# U2surp (U2 snRNP-associated SURP domain containing), Rattus norvegicus [D4A4B4]

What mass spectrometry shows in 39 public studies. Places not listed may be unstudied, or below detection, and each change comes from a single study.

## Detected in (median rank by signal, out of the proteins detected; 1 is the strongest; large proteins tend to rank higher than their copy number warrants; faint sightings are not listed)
  R28 cells; #260 of 4200 (1 study)
  submandibular gland; #620 of 4700 (1 study)
  prostate; #680 of 3900 (1 study)
  heart primordium; #1000 of 7200 (1 study)
  primitive heart tube; #1200 of 7100 (1 study)
  RCS cells; #850 of 3400 (1 study)
  INS-1 cells; #1300 of 5000 (1 study)
  INS-1E cells; #1900 of 10000 (1 study)
  atrial cardiomyocytes; #1400 of 4400 (1 study)
  cardiomyocytes; #1600 of 4700 (2 studies, 800 to 2300)
  testis; #1900 of 5600 (1 study)
  astrocytes; #1700 of 3700 (1 study)
  neurointermediate lobe of pituitary; #2400 of 7400 (2 studies, 2200 to 2600)
  heart; #2300 of 6500 (2 studies, 2200 to 2300)
  spinal cord; #2500 of 6900 (2 studies, 890 to 4200)
  lung; #2800 of 7600 (2 studies, 2800 to 2900)
  liver; #2200 of 4300 (4 studies, 2000 to 2500)
  cortical neurons; #2300 of 4700 (1 study)
  hippocampus; #2900 of 6800 (4 studies, 2300 to 3600)
  bone marrow mesenchymal stromal cells; #3000 of 7300 (1 study)
  kidney; #3100 of 7300 (3 studies, 3000 to 3600)
  NR8383 cells; #2900 of 6000 (1 study)
  cerebellum molecular layer; #2700 of 5100 (1 study)
  nucleus accumbens; #2700 of 4600 (1 study)
  cultured neuronal cells; #3100 of 6300 (1 study)
  PC12 cells; #2700 of 3900 (1 study)
  glomerulus; #3500 of 6200 (1 study)
  kidney tubules; #3600 of 5900 (1 study)
  frontal cortex; #3700 of 5800 (2 studies, 3300 to 4000)
  right atrium; #3700 of 5700 (1 study)
  left ventricle; #3700 of 5400 (1 study)
  right ventricle; #3700 of 5300 (1 study)
  left atrium; #3800 of 5600 (1 study)

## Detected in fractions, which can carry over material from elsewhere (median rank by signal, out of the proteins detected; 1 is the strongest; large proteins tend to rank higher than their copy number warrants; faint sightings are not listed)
  INS-1E cells, nucleus; #300 of 9300 (1 study)
  L6 myoblasts, membranes; #1600 of 6200 (1 study)

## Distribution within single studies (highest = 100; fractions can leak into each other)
  testis 100, lung 55, kidney 47
  fractions of INS-1E cells: nucleus 100, whole 7, membranes 2, cytoplasm 1

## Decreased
  3 days of differentiation vs undifferentiated myoblasts, in membrane-enriched fraction of rat L6 myoblast cell line differentiated into myotubes: 1.4× (n=3)
  7-day myotubes vs undifferentiated myoblasts, in membrane-enriched fraction of rat L6 myoblast cell line differentiated into myotubes: 1.5× (n=3)

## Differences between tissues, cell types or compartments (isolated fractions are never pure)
  cytoplasm vs total lysate, in Rattus norvegicus INS-1E cells: 22× lower (n=3)
  membrane fraction vs total lysate, in Rattus norvegicus INS-1E cells: 4.3× lower (n=3)
  nucleus vs total lysate, in Rattus norvegicus INS-1E cells: 13× higher (n=3)
  testis vs kidney, in Rattus norvegicus: 2.1× higher (n=4)

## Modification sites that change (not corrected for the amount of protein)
  S934 phosphorylation (D3ZAI0): hyperosmotic stress vs untreated, in differentiated rat L6 myotubes: 3.1× lower (n=3)